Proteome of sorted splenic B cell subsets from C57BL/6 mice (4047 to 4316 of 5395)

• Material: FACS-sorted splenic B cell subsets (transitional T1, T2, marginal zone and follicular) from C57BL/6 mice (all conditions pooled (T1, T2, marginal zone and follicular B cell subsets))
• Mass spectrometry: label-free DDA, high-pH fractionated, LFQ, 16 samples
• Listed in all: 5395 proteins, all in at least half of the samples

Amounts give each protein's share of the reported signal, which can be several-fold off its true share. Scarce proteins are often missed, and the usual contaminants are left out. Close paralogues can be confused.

Ano10: 9.4 ppm; Hmgxb4: 9.4 ppm; Pnpla7: 9.4 ppm; Htatip2: 9.4 ppm; Maip1: 9.4 ppm, detected in 15 of 16; Polr1e: 9.4 ppm; Prr12: 9.4 ppm; Znf865: 9.4 ppm; Hycc1: 9.4 ppm; Kdm6a: 9.4 ppm; Ccdc6: 9.4 ppm; Mon1b: 9.3 ppm, detected in 15 of 16; Rab19: 9.3 ppm; Paxip1: 9.3 ppm; Commd4: 9.3 ppm; Dda1: 9.3 ppm, detected in 13 of 16; Dnaaf10: 9.3 ppm; Hs1bp3: 9.3 ppm; Tmem160: 9.3 ppm; Txn2: 9.3 ppm, detected in 13 of 16; Pkp1: 9.3 ppm, detected in 14 of 16; Mphosph6: 9.3 ppm; Klhdc4: 9.2 ppm, detected in 15 of 16.
Brap: 9.2 ppm; Vamp4: 9.2 ppm; Aamdc: 9.2 ppm, detected in 15 of 16; Ccdc137: 9.2 ppm, detected in 15 of 16; Tinf2: 9.2 ppm, detected in 15 of 16; Fbxw11: 9.2 ppm; Stambp: 9.2 ppm; Ranbp10: 9.2 ppm, detected in 14 of 16; Q8VE95 (UPF0598 protein C8orf82 homolog): 9.2 ppm; Bltp3b: 9.2 ppm; Ppp6r2: 9.2 ppm; Ttc7a: 9.1 ppm; Rusf1: 9.1 ppm, detected in 14 of 16; Top3b: 9.1 ppm; P01801 (Ig heavy chain V-III region J606): 9.1 ppm, detected in 14 of 16; Pikfyve: 9.1 ppm; Tpm1: 9.1 ppm, detected in 14 of 16; Cnot6l: 9.1 ppm; Ulk3: 9 ppm; Banp: 9 ppm; Rimoc1: 9 ppm; Eif1ad: 9 ppm; Cytip: 9 ppm.
Cdyl: 9 ppm; Psmb5: 9 ppm, detected in 13 of 16; Prkca: 9 ppm, detected in 15 of 16; Med20: 9 ppm; Hk2: 9 ppm, detected in 14 of 16; Lamtor2: 9 ppm, detected in 13 of 16; Zcchc17: 9 ppm; Itgb1: 9 ppm, detected in 15 of 16; Dapp1: 9 ppm; C2cd5: 9 ppm; Amacr: 8.9 ppm, detected in 11 of 16; Ncdn: 8.9 ppm; Pals2: 8.9 ppm, detected in 15 of 16; Cxxc5: 8.9 ppm; Usp34: 8.9 ppm; Abt1: 8.9 ppm; Gadd45gip1: 8.9 ppm, detected in 13 of 16; Rbl2: 8.9 ppm; Bcas3: 8.9 ppm; Adck1: 8.8 ppm; Commd8: 8.8 ppm; Brat1: 8.8 ppm; Setd3: 8.8 ppm, detected in 15 of 16.
Tor1a: 8.8 ppm; Kiaa2013: 8.8 ppm; Rrp36: 8.8 ppm; Use1: 8.8 ppm, detected in 14 of 16; Ripk2: 8.8 ppm; Ccdc43: 8.8 ppm; Atp6v0a2: 8.7 ppm; Ap2s1: 8.7 ppm, detected in 14 of 16; Dctn5: 8.7 ppm; Naga: 8.7 ppm, detected in 15 of 16; Nop53: 8.7 ppm; Polr1d: 8.7 ppm, detected in 15 of 16; Crk: 8.7 ppm; Foxred1: 8.7 ppm, detected in 15 of 16; Nanp: 8.7 ppm; Armh3: 8.6 ppm; Coil: 8.6 ppm; Fhip2a: 8.6 ppm; Ttf1: 8.6 ppm, detected in 15 of 16; Svil: 8.6 ppm, detected in 13 of 16; Relb: 8.6 ppm; Rbpj: 8.6 ppm, detected in 12 of 16; Lrrc57: 8.6 ppm.
Alg1: 8.6 ppm, detected in 15 of 16; Tada1: 8.6 ppm, detected in 15 of 16; Acot8: 8.6 ppm, detected in 15 of 16; Ptpn7: 8.6 ppm; Cog1: 8.6 ppm; Gnl3l: 8.6 ppm; Praf2: 8.6 ppm, detected in 13 of 16; Tcf3: 8.5 ppm, detected in 13 of 16; Mrpl34: 8.5 ppm, detected in 14 of 16; Zfyve26: 8.5 ppm; Coq7: 8.5 ppm, detected in 15 of 16; Yju2: 8.5 ppm; Ing1: 8.5 ppm; Tsc1: 8.5 ppm; Med15: 8.5 ppm; Tor1b: 8.5 ppm; Gpatch1: 8.5 ppm; Hdac8: 8.5 ppm; Scnm1: 8.5 ppm; Trappc2l: 8.4 ppm; Coq3: 8.4 ppm, detected in 13 of 16; Clk3: 8.4 ppm; Mrtfb: 8.4 ppm, detected in 15 of 16.
Spn: 8.4 ppm, detected in 12 of 16; Coa7: 8.4 ppm, detected in 12 of 16; Zfx: 8.4 ppm; Mrps28: 8.4 ppm, detected in 15 of 16; Esf1: 8.4 ppm, detected in 13 of 16; Rsrc2: 8.4 ppm; Nmd3: 8.4 ppm; Brms1: 8.4 ppm; Card6: 8.4 ppm, detected in 15 of 16; Tmem106b: 8.4 ppm; Zmym4: 8.4 ppm, detected in 15 of 16; Alg8: 8.4 ppm; Aida: 8.4 ppm, detected in 15 of 16; Mrpl30: 8.3 ppm, detected in 15 of 16; Msl1: 8.3 ppm; Stam: 8.3 ppm; Aar2: 8.3 ppm, detected in 14 of 16; Mroh1: 8.3 ppm; Ccnh: 8.3 ppm, detected in 14 of 16; Rpp25l: 8.3 ppm, detected in 13 of 16; Haus5: 8.2 ppm; Mfn1: 8.2 ppm; Tsc2: 8.2 ppm.
Setd1b: 8.2 ppm; Trappc9: 8.2 ppm, detected in 15 of 16; Q80WR5 (UPF0688 protein C1orf174 homolog): 8.2 ppm, detected in 14 of 16; Tk2: 8.2 ppm, detected in 13 of 16; Dhx40: 8.2 ppm, detected in 15 of 16; Dennd1b: 8.2 ppm, detected in 15 of 16; Kifc1: 8.2 ppm, detected in 12 of 16; Cyb5r1: 8.2 ppm, detected in 14 of 16; Smg9: 8.1 ppm; Mknk1: 8.1 ppm; Aldh3b1: 8.1 ppm, detected in 15 of 16; Trmt11: 8.1 ppm; Syne1: 8.1 ppm; Mtm1: 8.1 ppm; Cyb5r4: 8.1 ppm; Cdk17: 8.1 ppm, detected in 15 of 16; Stk11ip: 8.1 ppm, detected in 14 of 16; Bicd2: 8.1 ppm; Usp16: 8.1 ppm; Card19: 8.1 ppm, detected in 13 of 16; Dynlt1: 8.1 ppm, detected in 13 of 16; Orc2: 8.1 ppm; Q8K039 (Uncharacterized protein KIAA1143 homolog): 8.1 ppm.
Pan2: 8.1 ppm; Tyw1: 8.1 ppm, detected in 15 of 16; Tmem168: 8.1 ppm; Tmbim6: 8 ppm, detected in 11 of 16; Cox20: 8 ppm; Qtrt2: 8 ppm, detected in 15 of 16; Mpc1: 8 ppm, detected in 10 of 16; Tmem9b: 8 ppm; Tdrd3: 8 ppm, detected in 10 of 16; Ergic2: 8 ppm, detected in 15 of 16; Emc4: 8 ppm, detected in 11 of 16; Rbm45: 8 ppm; Ddrgk1: 8 ppm, detected in 15 of 16; Ptrhd1: 8 ppm; Kdelr2: 8 ppm; Eif2ak2: 8 ppm, detected in 15 of 16; Chmp6: 8 ppm; Cog4: 8 ppm, detected in 15 of 16; Pex16: 8 ppm, detected in 15 of 16; Ipo8: 7.9 ppm; Gtf2h1: 7.9 ppm; Rybp: 7.9 ppm, detected in 14 of 16; Ccdc88c: 7.9 ppm, detected in 15 of 16.
Fig4: 7.9 ppm; Znf346: 7.9 ppm; Scrn3: 7.9 ppm, detected in 13 of 16; Heatr3: 7.9 ppm; Maea: 7.9 ppm; Cryzl2: 7.8 ppm; Pnisr: 7.8 ppm, detected in 14 of 16; Dpp8: 7.8 ppm, detected in 12 of 16; Aff3: 7.8 ppm, detected in 13 of 16; Ahdc1: 7.8 ppm, detected in 15 of 16; Plcg1: 7.8 ppm, detected in 14 of 16; Ifit3: 7.8 ppm, detected in 14 of 16; Mterf2: 7.8 ppm, detected in 15 of 16; Tmem126a: 7.8 ppm; Trip13: 7.8 ppm, detected in 11 of 16; Ivns1abp: 7.8 ppm, detected in 12 of 16; Adam17: 7.8 ppm, detected in 15 of 16; Cabin1: 7.8 ppm; Nrde2: 7.7 ppm, detected in 15 of 16; Ess2: 7.7 ppm; Brms1l: 7.7 ppm; Nkrf: 7.7 ppm, detected in 15 of 16; St6gal1: 7.7 ppm, detected in 13 of 16.
Bloc1s4: 7.7 ppm, detected in 14 of 16; Nom1: 7.7 ppm, detected in 13 of 16; Mgmt: 7.7 ppm, detected in 13 of 16; Mtmr14: 7.7 ppm; Mga: 7.7 ppm, detected in 15 of 16; Mettl13: 7.7 ppm; Ppm1d: 7.7 ppm, detected in 15 of 16; Ubap2: 7.7 ppm; Ankmy2: 7.7 ppm, detected in 14 of 16; Nsa2: 7.7 ppm, detected in 14 of 16; Bcl2: 7.7 ppm, detected in 12 of 16; Map1lc3b/Map1lc3a: 7.7 ppm, detected in 15 of 16; Med4: 7.7 ppm; Eno3: 7.7 ppm, detected in 12 of 16; Orc5: 7.6 ppm, detected in 15 of 16; Samsn1: 7.6 ppm, detected in 15 of 16; Pank2: 7.6 ppm; Patl1: 7.6 ppm, detected in 13 of 16; Mrgbp: 7.6 ppm, detected in 15 of 16; Mrpl48: 7.6 ppm; Gpn1: 7.6 ppm, detected in 13 of 16; Znf771: 7.5 ppm, detected in 14 of 16; Parp4: 7.5 ppm, detected in 13 of 16.
Vps37b: 7.5 ppm; Guf1: 7.5 ppm, detected in 14 of 16; Pctp: 7.5 ppm, detected in 13 of 16; Fam98c: 7.5 ppm, detected in 14 of 16; Acsl3: 7.5 ppm, detected in 14 of 16; Dynlrb1: 7.5 ppm; Elp4: 7.5 ppm; Gpaa1: 7.5 ppm, detected in 13 of 16; Alg10b: 7.5 ppm, detected in 15 of 16; Pon3: 7.5 ppm, detected in 14 of 16; mt-Nd2: 7.5 ppm, detected in 15 of 16; Bsdc1: 7.5 ppm; Eaf1: 7.4 ppm, detected in 15 of 16; Pfkfb4: 7.4 ppm, detected in 12 of 16; Hps3: 7.4 ppm, detected in 15 of 16; Zbtb14: 7.4 ppm, detected in 15 of 16; Glul: 7.4 ppm, detected in 15 of 16; Eef1akmt2: 7.4 ppm; Znf280c: 7.4 ppm, detected in 14 of 16; Q3UE31 (Uncharacterized protein KIAA0930 homolog): 7.4 ppm; Tspan13: 7.4 ppm, detected in 13 of 16; Tbc1d10b: 7.4 ppm; Pex19: 7.4 ppm, detected in 8 of 16.
Naglu: 7.4 ppm, detected in 14 of 16; Mtf2: 7.4 ppm, detected in 15 of 16; Rab2b: 7.4 ppm, detected in 13 of 16; Crbn: 7.3 ppm; Dlg1: 7.3 ppm; Sco1: 7.3 ppm, detected in 15 of 16; Chchd6: 7.3 ppm, detected in 14 of 16; Zbtb1: 7.3 ppm; Abhd10: 7.3 ppm; Klhl6: 7.3 ppm, detected in 15 of 16; Tbck: 7.3 ppm; Cox15: 7.3 ppm; Cep350: 7.3 ppm, detected in 13 of 16; Fbxl20: 7.3 ppm, detected in 13 of 16; Haus3: 7.3 ppm, detected in 15 of 16; Srd5a3: 7.3 ppm, detected in 14 of 16; Tubgcp4: 7.3 ppm.